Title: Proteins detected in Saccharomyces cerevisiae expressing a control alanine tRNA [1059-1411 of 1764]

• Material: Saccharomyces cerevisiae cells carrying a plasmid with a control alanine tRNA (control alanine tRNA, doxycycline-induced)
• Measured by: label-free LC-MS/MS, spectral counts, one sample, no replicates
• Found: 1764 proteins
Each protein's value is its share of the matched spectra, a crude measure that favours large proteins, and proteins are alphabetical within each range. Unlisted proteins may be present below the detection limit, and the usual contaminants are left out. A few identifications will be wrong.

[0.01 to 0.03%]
• AAT1 Aspartate aminotransferase, mitochondrial
• ABZ2 Aminodeoxychorismate lyase
• ACF2 Glucan endo-1,3-beta-D-glucosidase 2
• ACK1 Activator of C kinase protein 1
• AIM24 Altered inheritance of mitochondria protein 24, mitochondrial
• AIM9 Altered inheritance of mitochondria protein 9, mitochondrial
• ALY2 Arrestin-related trafficking adapter 3
• ANP1 Mannan polymerase II complex ANP1 subunit
• APE4 Aspartyl aminopeptidase 4
• APL4 AP-1 complex subunit gamma-1
• APM3 AP-3 complex subunit mu
• APM4 AP-2 complex subunit mu
• ARA1 D-arabinose dehydrogenase [NAD(P)+] heavy chain
• ARC19 Actin-related protein 2/3 complex subunit 4
• ARC40 Actin-related protein 2/3 complex subunit 1
• ARP4 Actin-related protein 4
• ARP8 Actin-like protein ARP8
• ARP9 Actin-like protein ARP9
• ATO3 Ammonia transport outward protein 3
• AXL1 Putative protease AXL1
• BAP2 Leu/Val/Ile amino-acid permease
• BAP3 Valine amino-acid permease
• BAT2 Branched-chain-amino-acid aminotransferase, cytosolic
• BCY1 cAMP-dependent protein kinase regulatory subunit
• BFR1 Nuclear segregation protein BFR1
• BFR2 Protein BFR2
• BNA1 3-hydroxyanthranilate 3,4-dioxygenase
• BNA7 Kynurenine formamidase
• BUD4 Bud site selection protein 4
• BUG1 Binder of USO1 and GRH1 protein 1
• CAB2 Phosphopantothenate--cysteine ligase CAB2
• CAF16 CCR4-associated factor 16
• CAF40 Protein CAF40
• CAM1 Elongation factor 1-gamma 1
• CAR2 Ornithine aminotransferase
• CBC2 Nuclear cap-binding protein subunit 2
• CBP2 Cytochrome B pre-mRNA-processing protein 2
• CBR1 NADH-cytochrome b5 reductase 1
• CCP1 Cytochrome c peroxidase, mitochondrial
• CCR4 CCR4-Not complex 3'-5'-exoribonuclease subunit Ccr4
• CDC25 Cell division control protein 25
• CDC3 Cell division control protein 3
• CDC34 Ubiquitin-conjugating enzyme E2-34 kDa
• CDC9 DNA ligase 1
• CIT2 Citrate synthase, peroxisomal
• CLA4 Serine/threonine-protein kinase CLA4
• CLF1 Pre-mRNA-splicing factor CLF1
• CMK2 Calcium/calmodulin-dependent protein kinase II
• CNA1 Serine/threonine-protein phosphatase 2B catalytic subunit A1
• COR1 Cytochrome b-c1 complex subunit 1, mitochondrial
• COX2 Cytochrome c oxidase subunit 2
• CRM2 Homeostatic regulator of DAG
• CRN1 Coronin-like protein
• CSN12 Cop9 signalosome complex subunit 12
• CTF4 DNA polymerase alpha-binding protein
• CTK1 CTD kinase subunit alpha
• CUE4 CUE domain-containing protein CUE4
• CWC22 Pre-mRNA-splicing factor CWC22
• CYM1 Presequence protease, mitochondrial
• CYT1 Cytochrome c1, heme protein, mitochondrial
• DAK1 Dihydroxyacetone kinase 1
• DBP3 ATP-dependent RNA helicase DBP3
• DBP8 ATP-dependent RNA helicase DBP8
• DBP9 ATP-dependent RNA helicase DBP9
• DDI1 DNA damage-inducible protein 1
• DEG1 tRNA pseudouridine(38/39) synthase
• DMA1 E3 ubiquitin-protein ligase DMA1
• DNF3 Probable phospholipid-transporting ATPase DNF3
• DPH1 2-(3-amino-3-carboxypropyl)histidine synthase subunit 1
• DPL1 Sphingosine-1-phosphate lyase
• DUG1 Cys-Gly metallodipeptidase DUG1
• DYS1 Deoxyhypusine synthase
• ECM21 Protein ECM21
• ECM25 Protein ECM25
• EDC3 Enhancer of mRNA-decapping protein 3
• EHD3 Small ribosomal subunit protein mS47
• ELO2 Fatty acid elongase 2
• EMC1 ER membrane protein complex subunit 1
• EMP70 Transmembrane 9 superfamily member 1
• ENB1 Siderophore iron transporter ENB1
• ENT5 Epsin-5
• EPS1 ER-retained PMA1-suppressing protein 1
• ERG11 Lanosterol 14-alpha demethylase CYP51
• ERG20 Farnesyl pyrophosphate synthase
• ERG29 Ergosterol biosynthesis protein 29
• ERG3 Delta(7)-sterol 5(6)-desaturase ERG3
• ERG7 Lanosterol synthase ERG7
• ESS1 Peptidyl-prolyl cis-trans isomerase ESS1
• EUG1 Protein disulfide-isomerase EUG1
• FAD1 Flavin adenine dinucleotide synthase
• FAF1 Protein FAF1
• FAP1 FKBP12-associated protein 1
• FLC2 Flavin carrier protein 2
• FMP42 Protein FMP42
• FMP52 Protein FMP52, mitochondrial
• FOB1 DNA replication fork-blocking protein FOB1
• FRS2 Phenylalanine--tRNA ligase alpha subunit
• FUN26 Nucleoside transporter FUN26
• FUS3 Mitogen-activated protein kinase FUS3
• GAP1 General amino-acid permease GAP1
• GAS3 Probable 1,3-beta-glucanosyltransferase GAS3
• GCD7 Translation initiation factor eIF2B subunit beta
• GDA1 Guanosine-diphosphatase
• GGA1 ADP-ribosylation factor-binding protein GGA1
• GNP1 High-affinity glutamine permease
• GOS1 Golgi SNAP receptor complex member 1
• GPA1 Guanine nucleotide-binding protein alpha-1 subunit
• GPA2 Guanine nucleotide-binding protein alpha-2 subunit
• GPI8 GPI-anchor transamidase
• GYP6 GTPase-activating protein GYP6
• HEH2 Inner nuclear membrane protein HEH2
• HEL2 E3 ubiquitin-protein ligase HEL2
• HEM1 5-aminolevulinate synthase, mitochondrial
• HMG2 3-hydroxy-3-methylglutaryl-coenzyme A reductase 2
• HOM6 Homoserine dehydrogenase
• HRD3 ERAD-associated E3 ubiquitin-protein ligase component HRD3
• HSM3 DNA mismatch repair protein HSM3
• HTZ1 Histone H2A.Z
• IML1 Vacuolar membrane-associated protein IML1
• INP54 Phosphatidylinositol 4,5-bisphosphate 5-phosphatase INP54
• IOC2 ISWI one complex protein 2
• IPI1 Pre-rRNA-processing protein IPI1
• IRC20 Uncharacterized ATP-dependent helicase IRC20
• IST2 Increased sodium tolerance protein 2
• JSN1 Protein JSN1
• KIN1 Serine/threonine protein kinase KIN1
• KSP1 Serine/threonine-protein kinase KSP1
• LAG1 Ceramide synthase LAG1
• LAG2 Cullin-associated NEDD8-dissociated protein 1 homolog
• LAM5 Membrane-anchored lipid-binding protein LAM5
• LAP3 Cysteine proteinase 1, mitochondrial
• LCB2 Serine palmitoyltransferase 2
• LHS1 Heat shock protein 70 homolog LHS1
• LIP5 Lipoyl synthase, mitochondrial
• LOA1 Lysophosphatidic acid:oleoyl-CoA acyltransferase 1
• LRG1 Rho-GTPase-activating protein LRG1
• LSC2 Succinate--CoA ligase [ADP-forming] subunit beta, mitochondrial
• LSM1 LSM1-LSM7 complex subunit LSM1
• LYS4 Homoaconitase, mitochondrial
• MAM3 Protein MAM3
• MAS1 Mitochondrial-processing peptidase subunit beta
• MCH4 Probable transporter MCH4
• MDL1 ATP-dependent permease MDL1, mitochondrial
• MDM20 N-terminal acetyltransferase B complex subunit MDM20
• MET18 DNA repair/transcription protein MET18/MMS19
• MIR1 Mitochondrial phosphate carrier protein
• MLP1 Protein MLP1
• MMS1 E3 ubiquitin-protein ligase linker protein MMS1
• MNL2 Putative endoplasmic reticulum mannosidase MNL2
• MNR2 Manganese resistance protein MNR2
• MNS1 Endoplasmic reticulum mannosyl-oligosaccharide 1,2-alpha-mannosidase
• MPE1 Protein MPE1
• MPP10 U3 small nucleolar RNA-associated protein MPP10
• MRI1 Methylthioribose-1-phosphate isomerase
• MSB1 Morphogenesis-related protein MSB1
• MSC3 Meiotic sister-chromatid recombination protein 3
• MSH2 DNA mismatch repair protein MSH2
• MSH3 DNA mismatch repair protein MSH3
• MSS51 Protein MSS51, mitochondrial
• MTR10 mRNA transport regulator MTR10
• MVP1 Sorting nexin MVP1
• NAN1 NET1-associated nuclear protein 1
• NCA2 Nuclear control of ATPase protein 2
• NMD5 Nonsense-mediated mRNA decay protein 5
• NNR2 ATP-dependent (S)-NAD(P)H-hydrate dehydratase
• NOP56 Nucleolar protein 56
• NPT1 Nicotinate phosphoribosyltransferase
• NRD1 Protein NRD1
• NSG1 Protein NSG1
• NUP116 Nucleoporin NUP116/NSP116
• NUP133 Nucleoporin NUP133
• NUP85 Nucleoporin NUP85
• NVJ1 Nucleus-vacuole junction protein 1
• OCH1 Initiation-specific alpha-1,6-mannosyltransferase
• ODC2 Mitochondrial 2-oxodicarboxylate carrier 2
• OPI3 Phosphatidyl-N-methylethanolamine N-methyltransferase
• ORC4 Origin recognition complex subunit 4
• OSH7 Oxysterol-binding protein homolog 7
• OSW7 Outer spore wall protein 7
• PAM16 Mitochondrial import inner membrane translocase subunit TIM16
• PAN2 PAN2-PAN3 deadenylation complex catalytic subunit PAN2
• PAN3 PAN2-PAN3 deadenylation complex subunit PAN3
• PAR32 Protein PAR32
• PBN1 Protein PBN1
• PBS2 MAP kinase kinase PBS2
• PCT1 Choline-phosphate cytidylyltransferase
• PDB1 Pyruvate dehydrogenase E1 component subunit beta, mitochondrial
• PDE2 3',5'-cyclic-nucleotide phosphodiesterase 2
• PEX1 Peroxisomal ATPase PEX1
• PEX11 Peroxisomal membrane protein PMP27
• PEX8 Peroxisomal biogenesis factor 8
• PHO88 SRP-independent targeting protein 3
• PHO91 Low-affinity phosphate transporter PHO91
• PKH3 Serine/threonine-protein kinase PKH3
• PLP2 Phosducin-like protein 2
• PMR1 Calcium-transporting ATPase 1
• PMT3 Dolichyl-phosphate-mannose--protein mannosyltransferase 3
• PNG1 Peptide-N(4)-(N-acetyl-beta-glucosaminyl)asparagine amidase
• POL12 DNA polymerase alpha subunit B
• POL31 DNA polymerase delta small subunit
• POP2 Poly(A) ribonuclease POP2
• PRE2 Proteasome subunit beta type-5
• PRE4 Proteasome subunit beta type-7
• PRE7 Proteasome subunit beta type-6
• PRE9 Proteasome subunit alpha type-3
• PRM15 Phosphoribomutase
• PRP6 Pre-mRNA-splicing factor 6
• PRS1 Ribose-phosphate pyrophosphokinase 1
• PSD1 Phosphatidylserine decarboxylase proenzyme 1, mitochondrial
• PSG1 PMA1 stabilization in the Golgi protein 1
• PTA1 Pre-tRNA-processing protein PTA1
• PTC1 Protein phosphatase 2C homolog 1
• PTC3 Protein phosphatase 2C homolog 3
• PTC4 Protein phosphatase 2C homolog 4
• PUP1 Proteasome subunit beta type-2
• PXL1 Paxillin-like protein 1
• QDR2 Quinidine resistance protein 2
• RAD3 General transcription and DNA repair factor IIH helicase subunit XPD/RAD3
• RAD5 DNA repair protein RAD5
• RAD50 DNA repair protein RAD50
• RAD51 DNA repair protein RAD51
• RCK2 Serine/threonine-protein kinase RCK2
• RFC1 Replication factor C subunit 1
• RFC5 Replication factor C subunit 5
• RGA2 Rho-type GTPase-activating protein 2
• RIB1 GTP cyclohydrolase-2
• RIB2 Bifunctional protein RIB2
• RIB5 Riboflavin synthase
• RIO1 Serine/threonine-protein kinase RIO1
• RLP24 Ribosome biogenesis protein RLP24
• RMD9 RNA-binding protein RMD9, mitochondrial
• RPB3 DNA-directed RNA polymerase II subunit RPB3
• RPF2 Ribosome biogenesis protein RPF2
• RPL34A Large ribosomal subunit protein eL34A
• RPL35A Large ribosomal subunit protein uL29A
• RPN11 Ubiquitin carboxyl-terminal hydrolase RPN11
• RPN14 26S proteasome regulatory subunit RPN14
• RPN5 26S proteasome regulatory subunit RPN5
• RPO41 DNA-directed RNA polymerase, mitochondrial
• RPP1 Ribonuclease P/MRP protein subunit RPP1
• RQC1 Ribosome quality control complex subunit 1
• RRP43 Exosome complex component RRP43
• RRP45 Exosome complex component RRP45
• RRP8 25S rRNA (adenine(645)-N(1))-methyltransferase
• RSC6 Chromatin structure-remodeling complex protein RSC6
• RSC9 Chromatin structure-remodeling complex subunit RSC9
• RSR1 Ras-related protein RSR1
• RXT2 Transcriptional regulatory protein RXT2
• SAC3 Nuclear mRNA export protein SAC3
• SAM4 Homocysteine S-methyltransferase 2
• SAN1 Protein SAN1
• SCO2 Protein SCO2, mitochondrial
• SCS3 Acyl-coenzyme A diphosphatase SCS3
• SDS24 Protein SDS24
• SEC1 Protein transport protein SEC1
• SEC10 Exocyst complex component SEC10
• SEC12 Guanine nucleotide-exchange factor SEC12
• SEC15 Exocyst complex component SEC15
• SEC6 Exocyst complex component SEC6
• SEC8 Exocyst complex component SEC8
• SEC9 Protein transport protein SEC9
• SED4 Putative guanine nucleotide-exchange factor SED4
• SFM1 Protein arginine N-methyltransferase SFM1
• SGF73 SAGA complex subunit SGF73
• SIP5 Protein SIP5
• SKG3 Protein SKG3
• SLA1 Actin cytoskeleton-regulatory complex protein SLA1
• SLM1 Phosphatidylinositol 4,5-bisphosphate-binding protein SLM1
• SMB1 Small nuclear ribonucleoprotein-associated protein B
• SMC4 Structural maintenance of chromosomes protein 4
• SNC2 Synaptobrevin homolog 2
• SNF6 Transcription regulatory protein SNF6
• SNU114 Pre-mRNA-splicing factor SNU114
• SOL2 6-phosphogluconolactonase-like protein 2
• SPB4 ATP-dependent rRNA helicase SPB4
• SPC110 Spindle pole body component 110
• SRM1 Guanine nucleotide exchange factor SRM1
• SRY1 L-threo-3-hydroxyaspartate ammonia-lyase
• SSA4 Heat shock protein SSA4
• SSQ1 Iron-sulfur cluster biogenesis chaperone, mitochondrial
• STE23 A-factor-processing enzyme
• STE5 Protein STE5
• SUA7 Transcription initiation factor IIB
• SUP35 Eukaryotic peptide chain release factor GTP-binding subunit
• SUR7 Protein SUR7
• SYF1 Pre-mRNA-splicing factor SYF1
• SYG1 Protein SYG1
• SYO1 Synchronized import protein 1
• TAT1 Valine/tyrosine/tryptophan amino-acid permease 1
• TCD1 tRNA threonylcarbamoyladenosine dehydratase 1
• TDA3 Putative oxidoreductase TDA3
• TED1 Protein TED1
• TFA1 Transcription initiation factor IIE subunit alpha
• TFB2 General transcription and DNA repair factor IIH subunit TFB2
• TFC3 Transcription factor tau 138 kDa subunit
• TGL4 Triacylglycerol lipase 4
• TIF4632 Eukaryotic initiation factor 4F subunit p130
• TIM17 Mitochondrial import inner membrane translocase subunit TIM17
• TIP41 Type 2A phosphatase activator TIP41
• TLG2 t-SNARE affecting a late Golgi compartment protein 2
• TPI1 Triosephosphate isomerase
• TPK2 cAMP-dependent protein kinase type 2
• TRL1 tRNA ligase
• TRS31 Trafficking protein particle complex subunit 31
• TRZ1 Ribonuclease Z
• TUB3 Tubulin alpha-3 chain
• TVP38 Golgi apparatus membrane protein TVP38
• TY1B-BL Transposon Ty1-BL Gag-Pol polyprotein
• UBP6 Ubiquitin carboxyl-terminal hydrolase 6
• UFO1 Ubiquitin ligase complex F-box protein UFO1
• ULP1 Ubiquitin-like-specific protease 1
• URA6 Uridylate kinase
• URK1 Uridine kinase
• UTP6 U3 small nucleolar RNA-associated protein 6
• UTR1 NAD(+) kinase
• VAC14 Vacuole morphology and inheritance protein 14
• VID22 Vacuolar import and degradation protein 22
• VPS15 Serine/threonine-protein kinase VPS15
• VPS16 Vacuolar protein sorting-associated protein 16
• VPS17 Vacuolar protein sorting-associated protein 17
• VPS21 Vacuolar protein sorting-associated protein 21
• VPS27 Vacuolar protein sorting-associated protein 27
• VPS4 Vacuolar protein sorting-associated protein 4
• VPS41 Vacuolar protein sorting-associated protein 41
• VPS45 Vacuolar protein sorting-associated protein 45
• VPS5 Vacuolar protein sorting-associated protein 5
• VPS53 Vacuolar protein sorting-associated protein 53
• VPS54 Vacuolar protein sorting-associated protein 54
• VTC1 Vacuolar transporter chaperone complex subunit 1
• WTM2 Transcriptional modulator WTM2
• YCK2 Casein kinase I homolog 2
• YER152C Uncharacterized protein YER152C
• YFR016C Uncharacterized protein YFR016C
• YGL117W Uncharacterized protein YGL117W
• YGL242C Ankyrin repeat-containing protein YGL242C
• YGR237C Uncharacterized protein YGR237C
• YHR045W Putative uncharacterized protein YHR045W
• YJR085C TMEM14 protein homolog YJR085C
• YJR142W Uncharacterized protein YJR142W
• YLH47 LETM1 domain-containing protein YLH47, mitochondrial
• YLR108C BTB/POZ domain-containing protein YLR108C
• YLR413W Cell membrane protein YLR413W
• YME2 Mitochondrial escape protein 2
• YMR295C Uncharacterized protein YMR295C
• YNL134C Uncharacterized protein YNL134C
• YNL320W Uncharacterized membrane protein YNL320W
• YPK1 Serine/threonine-protein kinase YPK1
• YPP1 Cargo-transport protein YPP1
• YPT1 GTP-binding protein YPT1
• YSH1 Endoribonuclease YSH1
• YVC1 Calcium channel YVC1
• YVH1 Tyrosine-protein phosphatase YVH1
• ZRT3 Zinc-regulated transporter 3